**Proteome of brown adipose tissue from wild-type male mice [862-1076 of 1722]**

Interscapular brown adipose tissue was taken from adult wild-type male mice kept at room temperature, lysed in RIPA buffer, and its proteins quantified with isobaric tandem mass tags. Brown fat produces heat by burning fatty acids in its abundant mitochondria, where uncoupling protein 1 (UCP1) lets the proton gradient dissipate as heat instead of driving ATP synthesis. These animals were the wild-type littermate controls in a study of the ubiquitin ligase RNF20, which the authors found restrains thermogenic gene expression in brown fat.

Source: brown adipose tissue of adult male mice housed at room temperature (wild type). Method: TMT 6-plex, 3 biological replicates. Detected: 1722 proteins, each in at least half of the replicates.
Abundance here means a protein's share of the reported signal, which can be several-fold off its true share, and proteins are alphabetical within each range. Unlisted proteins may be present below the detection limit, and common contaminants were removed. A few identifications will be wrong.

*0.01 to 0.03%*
symbol	protein id	protein name
Abracl	Q4KML4	Costars family protein ABRACL
Acsm3	Q3UNX5	Acyl-coenzyme A synthetase ACSM3, mitochondrial
Adgrf5	G5E8Q8	Adhesion G protein-coupled receptor F5
Adss2	P46664	Adenylosuccinate synthetase isozyme 2
Ahsa1	Q8BK64	Activator of 90 kDa heat shock protein ATPase homolog 1
Akr7a2	Q8CG76	Aflatoxin B1 aldehyde reductase member 2
Anxa11	P97384	Annexin A11
Anxa3	O35639	Annexin A3
Anxa7	Q07076	Annexin A7
Apex1	P28352	DNA repair nuclease/redox regulator APEX1
Apoa2	P09813	Apolipoprotein A-II
Apobec2	Q9WV35	C->U-editing enzyme APOBEC-2
Apoe	P08226	Apolipoprotein E
Apoh	Q01339	Beta-2-glycoprotein 1
Aqp1	Q02013	Aquaporin-1
Arhgap1	Q5FWK3	Rho GTPase-activating protein 1
Atic	Q9CWJ9	Bifunctional purine biosynthesis protein ATIC
Atp1b3	P97370	Sodium/potassium-transporting ATPase subunit beta-3
Atpaf2	Q91YY4	ATP synthase mitochondrial F1 complex assembly factor 2
Banf1	O54962	Barrier-to-autointegration factor
Bcam	Q9R069	Basal cell adhesion molecule
Bcl2l13	P59017	Bcl-2-like protein 13
C1qbp	O35658	Complement component 1 Q subcomponent-binding protein, mitochondrial
Capn1	O35350	Calpain-1 catalytic subunit
Capns1	O88456	Calpain small subunit 1
Capzb	P47757	F-actin-capping protein subunit beta
Cav2	Q9WVC3	Caveolin-2
Cavin3	Q91VJ2	Caveolae-associated protein 3
Ccdc69	Q3TCJ8	Coiled-coil domain-containing protein 69
Cd200	O54901	OX-2 membrane glycoprotein
Cds2	Q99L43	Phosphatidate cytidylyltransferase 2
Clta	O08585	Clathrin light chain A
Cndp2	Q9D1A2	Cytosolic non-specific dipeptidase
Copg1	Q9QZE5	Coatomer subunit gamma-1
Cpne1	Q8C166	Copine-1
Dap3	Q9ER88	Small ribosomal subunit protein mS29
Dgat1	Q9Z2A7	Diacylglycerol O-acyltransferase 1
Eef1a2	P62631	Elongation factor 1-alpha 2
Eif3d	O70194	Eukaryotic translation initiation factor 3 subunit D
Eif4a2	P10630	Eukaryotic initiation factor 4A-II
Emc1	Q8C7X2	ER membrane protein complex subunit 1
Epb41	P48193	Protein 4.1
Esyt2	Q3TZZ7	Extended synaptotagmin-2
Etfrf1	Q91V16	Electron transfer flavoprotein regulatory factor 1
Faf2	Q3TDN2	FAS-associated factor 2
Fah	P35505	Fumarylacetoacetase
Farsa	Q8C0C7	Phenylalanine--tRNA ligase alpha subunit
Farsb	Q9WUA2	Phenylalanine--tRNA ligase beta subunit
Fdxr	Q61578	NADPH:adrenodoxin oxidoreductase, mitochondrial
Fuom	Q8R2K1	Fucose mutarotase
Gadd45gip1	Q9CR59	Large ribosomal subunit protein mL64
Gda	Q9R111	Guanine deaminase
Gpt	Q8QZR5	Alanine aminotransferase 1
Gsta4	P24472	Glutathione S-transferase A4
H2-Q10	P01898	H-2 class I histocompatibility antigen, Q10 alpha chain
Hccs	P53702	Holocytochrome c-type synthase
Hnrnpa3	Q8BG05	Heterogeneous nuclear ribonucleoprotein A3
Hnrnpf	Q9Z2X1	Heterogeneous nuclear ribonucleoprotein F
Hnrnpk	P61979	Heterogeneous nuclear ribonucleoprotein K
Hspa4l	P48722	Heat shock 70 kDa protein 4L
Hspb6	Q5EBG6	Heat shock protein beta-6
Ilk	O55222	Scaffold protein ILK
Iscu	Q9D7P6	Iron-sulfur cluster assembly enzyme ISCU
Itih3	Q61704	Inter-alpha-trypsin inhibitor heavy chain H3
Kars1	Q99MN1	Lysine--tRNA ligase
Klhdc7a	A2APT9	Kelch domain-containing protein 7A
Lcp1	Q61233	Plastin-2
Ldhd	Q7TNG8	Probable D-lactate dehydrogenase, mitochondrial
Lims1	Q99JW4	LIM and senescent cell antigen-like-containing domain protein 1
Lman2	Q9DBH5	Vesicular integral-membrane protein VIP36
Lmnb1	P14733	Lamin-B1
Lta4h	P24527	Leukotriene A-4 hydrolase
Macroh2a1	Q9QZQ8	Core histone macro-H2A.1
Mcts1	Q9DB27	Malignant T-cell-amplified sequence 1
Mob1a/Mob1b	Q921Y0	MOB kinase activator 1A
Mpp1	P70290	55 kDa erythrocyte membrane protein
Mrpl46	Q9EQI8	Large ribosomal subunit protein mL46
Mtdh	Q80WJ7	Protein LYRIC
Mtnd1	P03888	NADH-ubiquinone oxidoreductase chain 1
Mtpn	P62774	Myotrophin
Mvp	Q9EQK5	Major vault protein
Myl12b	Q3THE2	Myosin regulatory light chain 12B
Myl2	P51667	Myosin regulatory light chain 2, ventricular/cardiac muscle isoform
Myl6	Q60605	Myosin light polypeptide 6
Naxe	Q8K4Z3	NAD(P)H-hydrate epimerase
Ngp	O08692	Neutrophilic granule protein
Nipsnap2	O55126	Protein NipSnap homolog 2
Npepps	Q11011	Puromycin-sensitive aminopeptidase
Npm1	Q61937	Nucleophosmin
Nqo2	Q9JI75	Ribosyldihydronicotinamide dehydrogenase [quinone]
Nudt13	Q8JZU0	NAD(P)H pyrophosphatase NUDT13, mitochondrial
Ola1	Q9CZ30	Obg-like ATPase 1
Orm1	Q60590	Alpha-1-acid glycoprotein 1
Pcyt2	Q922E4	Ethanolamine-phosphate cytidylyltransferase
Pfkp	Q9WUA3	ATP-dependent 6-phosphofructokinase, platelet type
Pmm2	Q9Z2M7	Phosphomannomutase 2
Pmpca	Q9DC61	Mitochondrial-processing peptidase subunit alpha
Prkcsh	O08795	Glucosidase 2 subunit beta
Psmb7	P70195	Proteasome subunit beta type-7
Psmc2	P46471	26S proteasome regulatory subunit 7
Psmd13	Q9WVJ2	26S proteasome non-ATPase regulatory subunit 13
Psmd7	P26516	26S proteasome non-ATPase regulatory subunit 7
Ptbp1	P17225	Polypyrimidine tract-binding protein 1
Ptcd3	Q14C51	Small ribosomal subunit protein mS39
Ptpn11	P35235	Tyrosine-protein phosphatase non-receptor type 11
Ptrh2	Q8R2Y8	Peptidyl-tRNA hydrolase 2, mitochondrial
Rab21	P35282	Ras-related protein Rab-21
Rab5c	P35278	Ras-related protein Rab-5C
Ran/Rasl2-9	P62827	GTP-binding nuclear protein Ran
Reep5	Q60870	Receptor expression-enhancing protein 5
Rimoc1	Q8BR90	RAB7A-interacting MON1-CCZ1 complex subunit 1
Romo1	P60603	Reactive oxygen species modulator 1
Rpl11	Q9CXW4	Large ribosomal subunit protein uL5
Rpl24	Q8BP67	Large ribosomal subunit protein eL24
Rpl9	P51410	Large ribosomal subunit protein uL6
Rps15a	P62245	Small ribosomal subunit protein uS8
Rps26	P62855	Small ribosomal subunit protein eS26
Rtn4	Q99P72	Reticulon-4
S100a1	P56565	Protein S100-A1
S100a9	P31725	Protein S100-A9
Serpina6	Q06770	Corticosteroid-binding globulin
Serpinb6	Q60854	Serpin B6
Sh3glb1	Q9JK48	Endophilin-B1
Slc1a5	P51912	Neutral amino acid transporter B(0)
Snrpd2	P62317	Small nuclear ribonucleoprotein Sm D2
Sptb	P15508	Spectrin beta chain, erythrocytic
Sri	Q6P069	Sorcin
Srsf1	Q6PDM2	Serine/arginine-rich splicing factor 1
Srsf2	Q62093	Serine/arginine-rich splicing factor 2
Steap4	Q923B6	Metalloreductase STEAP4
Tln2	Q71LX4	Talin-2
Tmpo	Q61029	Lamina-associated polypeptide 2, isoforms beta/delta/epsilon/gamma
Ttc38	A3KMP2	Tetratricopeptide repeat protein 38
Ttn	A2ASS6	Titin
Ttr	P07309	Transthyretin
Txnrd2	Q9JLT4	Thioredoxin reductase 2, mitochondrial
Ube2v1	Q9CZY3	Ubiquitin-conjugating enzyme E2 variant 1
Usp14	Q9JMA1	Ubiquitin carboxyl-terminal hydrolase 14
Vat1	Q62465	Synaptic vesicle membrane protein VAT-1 homolog

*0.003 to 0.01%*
gene	accession	protein name
Abcb8	Q9CXJ4	Mitochondrial potassium channel ATP-binding subunit
Abce1	P61222	ATP-binding cassette sub-family E member 1
Actn2	Q9JI91	Alpha-actinin-2
Akr1b7	P21300	Aldo-keto reductase family 1 member B7
Ap2b1	Q9DBG3	AP-2 complex subunit beta
Apeh	Q8R146	Acylamino-acid-releasing enzyme
Aqp7	O54794	Aquaporin-7
Atl2	Q6PA06	Atlastin-2
Atp5mg	Q9CPQ8	ATP synthase F(0) complex subunit g, mitochondrial
C8a	Q8K182	Complement component C8 alpha chain
C9	P06683	Complement component C9
Cacybp	Q9CXW3	Calcyclin-binding protein
Carhsp1	Q9CR86	Calcium-regulated heat stable protein 1
Clic4	Q9QYB1	Chloride intracellular channel protein 4
Cltb	Q6IRU5	Clathrin light chain B
Coa7	Q921H9	Cytochrome c oxidase assembly factor 7
Crk	Q64010	Adapter molecule crk
Csnk2b	P67871	Casein kinase II subunit beta
Cyp4b1	Q64462	Cytochrome P450 4B1
Dglucy	Q8BH86	D-glutamate cyclase, mitochondrial
Dnah12	Q3V0Q1	Dynein axonemal heavy chain 12
Dnm2	P39054	Dynamin-2
Dynlrb1	P62627	Dynein light chain roadblock-type 1
Eif2s2	Q99L45	Eukaryotic translation initiation factor 2 subunit 2
Eif2s3x/Eif2s3y	Q9Z0N1	Eukaryotic translation initiation factor 2 subunit 3, X-linked
Eif3e	P60229	Eukaryotic translation initiation factor 3 subunit E
Entpd5	Q9WUZ9	Ectonucleoside triphosphate diphosphohydrolase 5
Fkbp4	P30416	Peptidyl-prolyl cis-trans isomerase FKBP4
Flna	Q8BTM8	Filamin-A
Fnta	Q61239	Protein farnesyltransferase/geranylgeranyltransferase type-1 subunit alpha
Fth1	P09528	Ferritin heavy chain
Gstt2/Gstt3	Q61133	Glutathione S-transferase theta-2
Hdhd5	Q91WM2	Haloacid dehalogenase-like hydrolase domain-containing 5
Hmgb2	P30681	High mobility group protein B2
Hmox2	O70252	Heme oxygenase 2
Hnrnpab	Q99020	Heterogeneous nuclear ribonucleoprotein A/B
Hrg	Q9ESB3	Histidine-rich glycoprotein
Iqgap1	Q9JKF1	Ras GTPase-activating-like protein IQGAP1
Itga7	Q61738	Integrin alpha-7
Itpa	Q9D892	Inosine triphosphate pyrophosphatase
L3hypdh	Q9CXA2	Trans-L-3-hydroxyproline dehydratase
Lamb2	Q61292	Laminin subunit beta-2
Lgals12	Q91VD1	Galectin-12
Me3	Q8BMF3	NADP-dependent malic enzyme, mitochondrial
Mix23	Q8R3Q6	Protein MIX23
Mrpl19	Q9D338	Large ribosomal subunit protein bL19m
Mrps31	Q61733	Small ribosomal subunit protein mS31
Mrps9	Q9D7N3	Small ribosomal subunit protein uS9m
Nap1l1	P28656	Nucleosome assembly protein 1-like 1
Nedd4	P46935	E3 ubiquitin-protein ligase NEDD4
Nfu1	Q9QZ23	NFU1 iron-sulfur cluster scaffold homolog, mitochondrial
Nudt12	Q9DCN1	NAD-capped RNA hydrolase NUDT12
Oxnad1	Q8VE38	Oxidoreductase NAD-binding domain-containing protein 1
Pex19	Q8VCI5	Peroxisomal biogenesis factor 19
Phpt1	Q9DAK9	14 kDa phosphohistidine phosphatase
Plxna4/Plxna2/Plxna1	Q80UG2	Plexin-A4
Ppp2r2a	Q6P1F6	Serine/threonine-protein phosphatase 2A 55 kDa regulatory subunit B alpha isoform
Psmb1	O09061	Proteasome subunit beta type-1
Psmb6	Q60692	Proteasome subunit beta type-6
Psmc6	P62334	26S proteasome regulatory subunit 10B
Psmd1	Q3TXS7	26S proteasome non-ATPase regulatory subunit 1
Purb	O35295	Transcriptional regulator protein Pur-beta
Qars1	Q8BML9	Glutamine--tRNA ligase
Rexo2	Q9D8S4	Oligoribonuclease, mitochondrial
Rmnd1	Q8CI78	Required for meiotic nuclear division protein 1 homolog
Rpl36a	P83882	Large ribosomal subunit protein eL42
Rps17	P63276	Small ribosomal subunit protein eS17
Sec23a	Q01405	Protein transport protein Sec23A
Serbp1	Q9CY58	SERPINE1 mRNA-binding protein 1
Serpina1a	P07758	Alpha-1-antitrypsin 1-1
Sgpl1	Q8R0X7	Sphingosine-1-phosphate lyase 1
Sncg	Q9Z0F7	Gamma-synuclein
Stt3b	Q3TDQ1	Dolichyl-diphosphooligosaccharide--protein glycosyltransferase subunit STT3B
Timm8a1	Q9WVA2	Mitochondrial import inner membrane translocase subunit Tim8 A
Tmem109	Q3UBX0	Voltage-gated monoatomic cation channel TMEM109
Uck1	P52623	Uridine-cytidine kinase 1